## MYH4 Myosin-4 in Sus scrofa [Q9TV62]

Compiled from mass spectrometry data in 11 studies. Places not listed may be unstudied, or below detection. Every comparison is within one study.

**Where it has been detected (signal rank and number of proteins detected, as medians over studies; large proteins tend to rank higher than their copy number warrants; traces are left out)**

- triceps brachii muscle — no. 1 of 950 (1 study)
- biceps femoris muscle — no. 1 of 910 (1 study)
- skeletal muscle — no. 4 of 1800 (4 studies, 1 to 16)
- skeletal muscle (upper arm) — no. 14 of 1600 (1 study)
- skeletal muscle (thigh) — no. 18 of 1700 (1 study)
- fermented sausage (Sus scrofa with Lactococcus lactis) — no. 26 of 1900 (1 study)
- vocal fold — no. 76 of 1600 (1 study)
- left ventricle — no. 180 of 5000 (1 study)
- right atrium — no. 190 of 5200 (1 study)
- skeletal muscle — no. 76 of 780 (1 study)
- left atrium — no. 220 of 5200 (1 study)
- right ventricle — no. 220 of 5000 (1 study)
- breast — no. 170 of 2200 (1 study)
- longissimus dorsi muscle — no. 1900 of 5100 (1 study)

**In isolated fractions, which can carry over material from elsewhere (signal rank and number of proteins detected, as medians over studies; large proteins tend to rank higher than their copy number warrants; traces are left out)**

- meat exudate, peptides below 10 kDa — no. 8 of 99 (1 study)

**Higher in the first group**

- longissimus dorsi muscle of large-body Lijiang pigs | 6 months vs 0 months old, large-body Lijiang pigs | 85× (n=3)
- longissimus dorsi muscle of small-body Lijiang pigs | 6 months vs 0 months old, small-body Lijiang pigs | 42× (n=3)

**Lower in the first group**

- exudate from pork longissimus lumborum muscle, peptides below 10 kDa | storage at -2 C for 25 days vs fresh | 21× (n=3)
- exudate from pork longissimus lumborum muscle, peptides below 10 kDa | storage at 4 C for 15 days vs fresh | 12× (n=3)
- skeletal muscle of domestic pigs | DMD exon 52 deletion vs wild type, 4 months old | 3.6× (n=4)
- skeletal muscle (tibialis cranialis) of 3.5-month-old pigs | Duchenne muscular dystrophy model (DMD exon 52 deletion) vs wild type | 1.7× (n=3)